# At3g07030, Alba DNA/RNA-binding protein, Arabidopsis thaliana [AT3G07030]

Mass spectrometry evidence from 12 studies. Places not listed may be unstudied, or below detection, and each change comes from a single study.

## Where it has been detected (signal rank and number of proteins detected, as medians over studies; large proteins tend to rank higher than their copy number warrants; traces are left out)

- mature pollen; no. 1100 of 3700 (1 study)
- seed; no. 1700 of 7800 (1 study)
- root; no. 2500 of 7600 (3 studies, 1500 to 2800)
- whole plant; no. 3100 of 7700 (2 studies, 2800 to 3400)
- shoot; no. 2200 of 3700 (1 study)
- seedling; no. 3800 of 6400 (2 studies, 3400 to 4200)

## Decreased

- carbon starvation vs control with carbon, in Arabidopsis thaliana Col-0 plants: 2× (n=4)
- carbon starvation vs control with carbon, in atg8 nine-gene mutant, in Arabidopsis thaliana plants: 1.8× (n=4)

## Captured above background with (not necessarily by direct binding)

- AtGRP7 RNA-bait pull-down vs empty beads, in pull-downs with beads from nucleoplasmic protein extract of Arabidopsis thaliana: 6.8× (n=4)
- ACINUS-TurboID vs TurboID-YFP control, in streptavidin pull-downs from 10-day-old Arabidopsis thaliana seedlings: 9.5× (n=3)
- PININ-TurboID vs TurboID-YFP control, in streptavidin pull-downs from 10-day-old Arabidopsis thaliana seedlings: 10× (n=3)
- RSB-TurboID pull-down vs YFP-TurboID control, in streptavidin pull-downs from biotin-treated Arabidopsis thaliana seedlings expressing TurboID fusions: 4.5× (n=3)